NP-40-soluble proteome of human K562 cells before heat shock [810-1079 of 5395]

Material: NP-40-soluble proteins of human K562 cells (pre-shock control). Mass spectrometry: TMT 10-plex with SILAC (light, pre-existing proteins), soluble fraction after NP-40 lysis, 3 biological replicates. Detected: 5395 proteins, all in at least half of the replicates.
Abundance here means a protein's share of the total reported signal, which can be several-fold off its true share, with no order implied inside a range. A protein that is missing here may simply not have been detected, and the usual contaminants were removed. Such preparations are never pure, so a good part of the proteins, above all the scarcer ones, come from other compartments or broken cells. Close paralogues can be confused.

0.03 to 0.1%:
ATP-binding cassette sub-family F member 3 (ABCF3) [Q9NUQ8]; Actin-related protein 3 (ACTR3) [P61158]; Proteasomal ubiquitin receptor ADRM1 (ADRM1) [Q16186]; Actin-related protein 2/3 complex subunit 1B (ARPC1B) [O15143]; Branched-chain-amino-acid aminotransferase, cytosolic (BCAT1) [P54687]; Calcium-binding protein 39 (CAB39) [Q9Y376]; Catechol O-methyltransferase (COMT) [P21964]; H/ACA ribonucleoprotein complex subunit DKC1 (DKC1) [O60832]; DnaJ homolog subfamily B member 11 (DNAJB11) [Q9UBS4]; Deoxyuridine 5'-triphosphate nucleotidohydrolase, mitochondrial (DUT) [P33316]; Elongator complex protein 3 (ELP3) [Q9H9T3]; Ras GTPase-activating protein-binding protein 2 (G3BP2) [Q9UN86]; Guanine nucleotide-binding protein-like 1 (GNL1) [P36915]; Golgin subfamily A member 3 (GOLGA3) [Q08378]; Histone deacetylase 2 (HDAC2) [Q92769]; Importin-11 (IPO11) [F8WDV0]; Importin-9 (IPO9) [Q96P70]; Lysine-specific histone demethylase 1A (KDM1A) [O60341]; Lysine-specific demethylase 3B (KDM3B) [Q7LBC6]; Leucine-rich repeat-containing protein 40 (LRRC40) [Q9H9A6]; Cisplatin resistance-associated overexpressed protein, isoform CRA_b (LUC7L3) [J3KPP4]; Protein LYRIC (MTDH) [E5RJU9]; Myb-binding protein 1A (MYBBP1A) [Q9BQG0].
Ethanolamine-phosphate cytidylyltransferase (PCYT2) [Q99447]; Sister chromatid cohesion protein PDS5 homolog B (PDS5B) [Q9NTI5]; Protein pelota homolog (PELO) [Q9BRX2]; Phosphoacetylglucosamine mutase (PGM3) [O95394]; Glycerol-3-phosphate phosphatase (PGP) [A6NDG6]; Mitochondrial-processing peptidase subunit alpha (PMPCA) [Q10713]; RING-type E3 ubiquitin-protein ligase PPIL2 (PPIL2) [Q13356]; Serine/threonine-protein phosphatase 2A 65 kDa regulatory subunit A beta isoform (PPP2R1B) [H0YDG7]; Thioredoxin-dependent peroxide reductase, mitochondrial (PRDX3) [P30048]; U4/U6 small nuclear ribonucleoprotein Prp31 (PRPF31) [Q8WWY3]; Rab3 GTPase-activating protein non-catalytic subunit (RAB3GAP2) [Q9H2M9]; mRNA export factor RAE1 (RAE1) [P78406]; Replication factor C subunit 2 (RFC2) [P35250]; Ribosomal protein S6 kinase alpha-3 (RPS6KA3) [P51812]; U4/U6.U5 tri-snRNP-associated protein 1 (SART1) [O43290]; Sec1 family domain-containing protein 1 (SCFD1) [Q8WVM8]; SWI/SNF complex subunit SMARCC2 (SMARCC2) [F8VXC8]; Serine/arginine-rich-splicing factor 4 (SRSF4) [A0A0D9SEM4]; Syntaxin-binding protein 2 (STXBP2) [Q15833]; THUMP domain-containing protein 1 (THUMPD1) [Q9NXG2]; (E3-independent) E2 ubiquitin-conjugating enzyme (UBE2O) [Q9C0C9]; WD repeat and HMG-box DNA-binding protein 1 (WDHD1) [O75717]; WD repeat-containing protein 3 (WDR3) [Q9UNX4].
Zinc finger CCCH domain-containing protein 11A (ZC3H11A) [O75152]; Zinc finger RNA-binding protein (ZFR) [Q96KR1].

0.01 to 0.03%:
Aminoacylase-1 (ACY1) [Q03154]; Alpha-adducin (ADD1) [P35611]; Adenosine kinase (ADK) [P55263]; Alkyldihydroxyacetonephosphate synthase, peroxisomal (AGPS) [O00116]; Aminoacyl tRNA synthase complex-interacting multifunctional protein 2 (AIMP2) [Q13155]; Delta-1-pyrroline-5-carboxylate synthase (ALDH18A1) [P54886]; Retinal dehydrogenase 2 (ALDH1A2) [O94788]; Aldehyde dehydrogenase X, mitochondrial (ALDH1B1) [P30837]; AMP deaminase 2 (AMPD2) [H0Y360]; Anaphase-promoting complex subunit 1 (ANAPC1) [Q9H1A4]; Ankyrin repeat domain-containing protein 17 (ANKRD17) [O75179]; Acidic leucine-rich nuclear phosphoprotein 32 family member A (ANP32A) [H0YN26]; AP-1 complex subunit mu-1 (AP1M1) [Q9BXS5]; AP-2 complex subunit beta (AP2B1) [P63010]; Acylamino-acid-releasing enzyme (APEH) [C9JIF9]; DNA-(apurinic or apyrimidinic site) lyase (APEX1) [G3V3M6]; Methylthioribulose-1-phosphate dehydratase (APIP) [Q96GX9]; Rho GTPase-activating protein 1 (ARHGAP1) [Q07960]; Rho guanine nucleotide exchange factor 1 (ARHGEF1) [Q92888]; ADP-ribosylation factor-like protein 8B (ARL8B) [Q9NVJ2].
Actin-related protein 2/3 complex subunit 2 (ARPC2) [O15144]; Actin-related protein 2/3 complex subunit 4 (ARPC4) [F8WCF6]; ATPase inhibitor, mitochondrial (ATP5IF1) [Q9UII2]; V-type proton ATPase subunit E 1 (ATP6V1E1) [P36543]; Lipid droplet-regulating VLDL assembly factor AUP1 (AUP1) [Q9Y679]; Basigin (BSG) [P35613]; Transcription factor BTF3 (BTF3) [P20290]; Histone-arginine methyltransferase CARM1 (CARM1) [Q86X55]; Coiled-coil domain-containing protein 124 (CCDC124) [Q96CT7]; PAT complex subunit CCDC47 (CCDC47) [Q96A33]; G2/mitotic-specific cyclin-B1 (CCNB1) [E9PC90]; Cell division control protein 42 homolog (CDC42) [P60953]; CDK5 regulatory subunit-associated protein 3 (CDK5RAP3) [Q96JB5]; Centromere protein F (CENPF) [P49454]; Centrosomal protein of 170 kDa (CEP170) [Q5SW79]; Chromatin assembly factor 1 subunit B (CHAF1B) [Q13112]; Calcium homeostasis endoplasmic reticulum protein (CHERP) [J3QK89]; Anamorsin (CIAPIN1) [Q6FI81]; CLIP-associating protein 1 (CLASP1) [Q7Z460]; CLIP-associating protein 2 (CLASP2) [E7ERI8].
N-acylneuraminate cytidylyltransferase (CMAS) [Q8NFW8]; Cap-specific mRNA (nucleoside-2'-O-)-methyltransferase 1 (CMTR1) [Q8N1G2]; Cytosolic non-specific dipeptidase (CNDP2) [Q96KP4]; Procollagen galactosyltransferase 1 (COLGALT1) [Q8NBJ5]; Coatomer subunit gamma-1 (COPG1) [Q9Y678]; Coatomer subunit gamma-2 (COPG2) [Q9UBF2]; COP9 constitutive photomorphogenic-like protein subunit 4 isoform 2 (COPS4) [D6RAX7]; Copine-3 (CPNE3) [O75131]; Cleavage and polyadenylation specificity factor subunit 1 (CPSF1) [Q10570]; Cleavage and polyadenylation specificity factor subunit 6 (CPSF6) [Q16630]; Cleavage and polyadenylation specificity factor subunit 7 (CPSF7) [Q8N684]; Crk-like protein (CRKL) [P46109]; Cystathionine gamma-lyase (CTH) [P32929]; Cullin-3 (CUL3) [Q13618]; Cytoplasmic FMR1-interacting protein 1 (CYFIP1) [Q7L576]; Spliceosome RNA helicase DDX39B (DDX39B) [Q13838]; ATP-dependent RNA helicase DHX29 (DHX29) [A0A087WYN9]; Putative ATP-dependent RNA helicase DHX30 (DHX30) [H7BXY3]; ATP-dependent DNA/RNA helicase DHX36 (DHX36) [Q9H2U1]; Disco-interacting protein 2 homolog B (DIP2B) [Q9P265].
Dihydrolipoyllysine-residue succinyltransferase component of 2-oxoglutarate dehydrogenase complex, mitochondrial (DLST) [P36957]; DnaJ homolog subfamily A member 1 (DNAJA1) [P31689]; Enoyl-CoA hydratase, mitochondrial (ECHS1) [P30084]; Eukaryotic translation initiation factor 1A, X-chromosomal (EIF1AX) [P47813]; Eukaryotic translation initiation factor 3 subunit F (EIF3F) [O00303]; Zinc phosphodiesterase ELAC protein 2 (ELAC2) [Q9BQ52]; Echinoderm microtubule-associated protein-like 4 (EML4) [Q9HC35]; Epiplakin (EPPK1) [P58107]; Epidermal growth factor receptor substrate 15 (EPS15) [P42566]; Exocyst complex component 1 (EXOC1) [Q9NV70]; Exocyst complex component 2 (EXOC2) [Q96KP1]; FAS-associated factor 2 (FAF2) [Q96CS3]; Protein FAM114A2 (FAM114A2) [Q9NRY5]; Phenylalanine--tRNA ligase alpha subunit (FARSA) [Q9Y285]; NADPH:adrenodoxin oxidoreductase, mitochondrial (FDXR) [P22570]; Peptidyl-prolyl cis-trans isomerase FKBP3 (FKBP3) [Q00688]; Protein flightless-1 homolog (FLII) [Q13045]; N-acetylgalactosamine kinase (GALK2) [Q01415]; Polypeptide N-acetylgalactosaminyltransferase 2 (GALNT2) [Q10471]; GRB10-interacting GYF protein 2 (GIGYF2) [Q6Y7W6].
Glutamine synthetase (GLUL) [P15104]; Golgin subfamily A member 2 (GOLGA2) [Q08379]; Glycerol-3-phosphate dehydrogenase, mitochondrial (GPD2) [P43304]; G-patch domain and KOW motifs-containing protein (GPKOW) [Q92917]; Glyoxylate reductase/hydroxypyruvate reductase (GRHPR) [Q9UBQ7]; Beta-adrenergic receptor kinase 1 (GRK2) [P25098]; General transcription factor 3C polypeptide 1 (GTF3C1) [Q12789]; Hydroxyacyl-coenzyme A dehydrogenase, mitochondrial (HADH) [A0A0A0MSE2]; 3-hydroxyacyl-CoA dehydrogenase type-2 (HSD17B10) [Q99714]; Isoleucine--tRNA ligase, mitochondrial (IARS2) [Q9NSE4]; Protein Red (IK) [Q13123]; Integrin beta-1 (ITGB1) [P05556]; Kinesin light chain 1 (KLC1) [Q07866]; Kinetochore-associated protein 1 (KNTC1) [P50748]; La-related protein 4B (LARP4B) [Q92615]; DNA ligase 3 (LIG3) [P49916]; Protein ERGIC-53 (LMAN1) [P49257]; Leucine-rich repeat flightless-interacting protein 1 (LRRFIP1) [Q32MZ4]; E3 ubiquitin-protein ligase listerin (LTN1) [O94822]; Core histone macro-H2A.1 (MACROH2A1) [O75367].
Mitotic spindle assembly checkpoint protein MAD1 (MAD1L1) [Q9Y6D9]; Mitotic spindle assembly checkpoint protein MAD2A (MAD2L1) [Q13257]; Mitogen-activated protein kinase kinase kinase 4 (MAP3K4) [F5H4R1]; Microtubule-associated protein RP/EB family member 1 (MAPRE1) [Q15691]; Methionine aminopeptidase 2 (METAP2) [P50579]; 28S ribosomal protein S27, mitochondrial (MRPS27) [G5EA06]; Small ribosomal subunit protein uS9m (MRPS9) [P82933]; Serine/threonine-protein kinase mTOR (MTOR) [P42345]; N-alpha-acetyltransferase 50 (NAA50) [E7EQ69]; Nascent polypeptide-associated complex subunit alpha, muscle-specific form (NACA) [E9PAV3]; NEDD8-activating enzyme E1 regulatory subunit (NAE1) [Q13564]; BOS complex subunit NCLN (NCLN) [Q969V3]; Kinetochore protein NDC80 homolog (NDC80) [O14777]; NADH dehydrogenase [ubiquinone] iron-sulfur protein 3, mitochondrial (NDUFS3) [O75489]; NADH dehydrogenase (Ubiquinone) flavoprotein 1, 51kDa, isoform CRA_c (NDUFV1) [G3V0I5]; Protein Niban 1 (NIBAN1) [Q9BZQ8]; Neurolysin, mitochondrial (NLN) [Q9BYT8]; Glycylpeptide N-tetradecanoyltransferase 1 (NMT1) [P30419]; RNA-binding protein NOB1 (NOB1) [Q9ULX3]; Nucleolar protein 58 (NOP58) [Q9Y2X3].
FMR1-interacting protein NUFIP2 (NUFIP2) [Q7Z417]; Nucleoporin p54 (NUP54) [Q7Z3B4]; Nuclear pore complex protein Nup88 (NUP88) [Q99567]; Succinyl-CoA:3-ketoacid coenzyme A transferase 1, mitochondrial (OXCT1) [P55809]; Serine/threonine-protein kinase OSR1 (OXSR1) [O95747]; Prolyl 4-hydroxylase subunit alpha-1 (P4HA1) [P13674]; Platelet-activating factor acetylhydrolase IB subunit beta (PAFAH1B1) [P43034]; 28 kDa heat- and acid-stable phosphoprotein (PDAP1) [Q13442]; Pyruvate dehydrogenase E1 component subunit alpha, somatic form, mitochondrial (PDHA1) [P08559]; PDZ and LIM domain protein 5 (PDLIM5) [Q96HC4]; Phosphatidylinositol 4-kinase alpha (PI4KA) [J3KN10]; Phosphatidylinositol-binding clathrin assembly protein (PICALM) [Q13492]; Multifunctional procollagen lysine hydroxylase and glycosyltransferase LH3 (PLOD3) [O60568]; DNA-directed RNA polymerase I subunit RPA1 (POLR1A) [O95602]; DNA-directed RNA polymerase III subunit RPC1 (POLR3A) [O14802]; DNA-directed RNA polymerase III subunit RPC2 (POLR3B) [Q9NW08]; Amidophosphoribosyltransferase (PPAT) [Q06203]; Peptidyl-prolyl cis-trans isomerase-like 4 (PPIL4) [Q8WUA2]; Serine/threonine-protein phosphatase PP1-alpha catalytic subunit (PPP1CA) [P62136]; Serine/threonine-protein phosphatase 1 regulatory subunit 10 (PPP1R10) [Q96QC0].
Serine/threonine-protein phosphatase 6 catalytic subunit (PPP6C) [O00743]; Peptidylprolyl isomerase domain and WD repeat-containing protein 1 (PPWD1) [Q96BP3]; Peroxiredoxin-4 (PRDX4) [Q13162]; DNA primase small subunit (PRIM1) [P49642]; U4/U6 small nuclear ribonucleoprotein Prp3 (PRPF3) [O43395]; Proteasome subunit beta type-1 (PSMB1) [P20618]; Proteasome subunit beta type-2 (PSMB2) [P49721]; 26S proteasome non-ATPase regulatory subunit 14 (PSMD14) [O00487]; 26S proteasome non-ATPase regulatory subunit 9 (PSMD9) [F5GX23]; Paraspeckle component 1 (PSPC1) [Q8WXF1]; Periodic tryptophan protein 1 homolog (PWP1) [Q13610]; Queuosine 5'-phosphate N-glycosylase/hydrolase (QNG1) [Q5T6V5]; Ras-related protein Rab-10 (RAB10) [P61026]; Ras-related protein Rab-14 (RAB14) [P61106]; Ras-related protein Rab-1A (RAB1A) [P62820]; Ras-related protein Rab-1B (RAB1B) [Q9H0U4]; Ras-related protein Rab-5C (RAB5C) [P51148]; E3 ubiquitin-protein ligase RBBP6 (RBBP6) [Q7Z6E9]; Histone-binding protein RBBP7 (RBBP7) [Q16576]; RNA-binding protein 10 (RBM10) [P98175].
RNA-binding protein 12 (RBM12) [Q9NTZ6]; RNA-binding protein 25 (RBM25) [P49756]; RNA-binding protein 26 (RBM26) [A0A087X0H9]; ATP-dependent DNA helicase Q1 (RECQL) [P46063]; Transcription factor p65 (RELA) [A0A087X0W8]; E3 ubiquitin-protein ligase BRE1B (RNF40) [H3BP71]; Large ribosomal subunit protein uL13 (RPL13A) [P40429]; 60S ribosomal protein L18a (RPL18A) [M0R117]; Large ribosomal subunit protein eL28 (RPL28) [P46779]; Large ribosomal subunit protein eL38 (RPL38) [P63173]; Large ribosomal subunit protein uL2 (RPL8) [P62917]; Large ribosomal subunit protein uL6 (RPL9) [P32969]; Small ribosomal subunit protein uS17 (RPS11) [P62280]; 40S ribosomal protein S23 (RPS23) [D6RD47]; Small ribosomal subunit protein eS8 (RPS8) [P62241]; Ribonucleoside-diphosphate reductase subunit M2 (RRM2) [P31350]; Septin-2 (SEPTIN2) [Q15019]; Serpin B6 (SERPINB6) [A0A024QZX5]; Sideroflexin-1 (SFXN1) [Q9H9B4]; Kanadaptin (SLC4A1AP) [Q9BWU0].
SAFB-like transcription modulator (SLTM) [Q9NWH9]; Synaptosomal-associated protein 29 (SNAP29) [O95721]; U2 small nuclear ribonucleoprotein A' (SNRPA1) [P09661]; Sorting nexin-2 (SNX2) [O60749]; Sorting nexin-5 (SNX5) [Q9Y5X3]; Spectrin alpha chain, non-erythrocytic 1 (SPTAN1) [A0A0D9SF54]; Spermidine synthase (SRM) [P19623]; Serine/arginine-rich splicing factor 10 (SRSF10) [O75494]; Serine/arginine-rich splicing factor 5 (SRSF5) [Q13243]; Cohesin subunit SA-2 (STAG2) [Q8N3U4]; Signal transducer and activator of transcription 1-alpha/beta (STAT1) [P42224]; Signal transducer and activator of transcription 3 (STAT3) [P40763]; Spermatid perinuclear RNA-binding protein (STRBP) [Q96SI9]; Succinate--CoA ligase [ADP-forming] subunit beta, mitochondrial (SUCLA2) [Q9P2R7]; Protein SGT1 homolog (SUGT1) [Q9Y2Z0]; TAR DNA-binding protein 43 (TARDBP) [Q13148]; Tubulin-specific chaperone C (TBCC) [Q15814]; Tubulin-specific chaperone E (TBCE) [Q15813]; THO complex subunit 3 (THOC3) [Q96J01]; Tight junction protein ZO-1 (TJP1) [A0A087X0K9].
Thymidine kinase (TK1) [K7ERV3]; Transportin-1 (TNPO1) [Q92973]; TP53-binding protein 1 (TP53BP1) [Q12888]; E3 ubiquitin-protein ligase TRIM33 (TRIM33) [E7EN20]; Cdc42-interacting protein 4 (TRIP10) [Q15642]; Thyroid receptor-interacting protein 6 (TRIP6) [Q15654]; CCA tRNA nucleotidyltransferase 1, mitochondrial (TRNT1) [Q96Q11]; Tetratricopeptide repeat protein 1 (TTC1) [Q99614]; Thioredoxin domain-containing protein 5 (TXNDC5) [Q8NBS9]; Thioredoxin reductase 2, mitochondrial (TXNRD2) [Q9NNW7]; Protein unc-13 homolog D (UNC13D) [K7EQ37]; Ubiquitin carboxyl-terminal hydrolase 48 (USP48) [Q86UV5]; Vasodilator-stimulated phosphoprotein (VASP) [P50552]; Serine/threonine-protein kinase VRK1 (VRK1) [Q99986]; WD repeat-containing protein 44 (WDR44) [Q5JSH3]; Pre-mRNA-splicing factor SYF1 (XAB2) [Q9HCS7]; Xaa-Pro aminopeptidase 1 (XPNPEP1) [Q9NQW7]; Synaptobrevin homolog YKT6 (YKT6) [O15498]; ATP-dependent zinc metalloprotease YME1L1 (YME1L1) [Q96TA2]; YTH domain-containing family protein 2 (YTHDF2) [Q9Y5A9].
Zinc finger CCCH domain-containing protein 18 (ZC3H18) [E7ERS3]; E3 ubiquitin-protein ligase ZNF598 (ZNF598) [Q86UK7].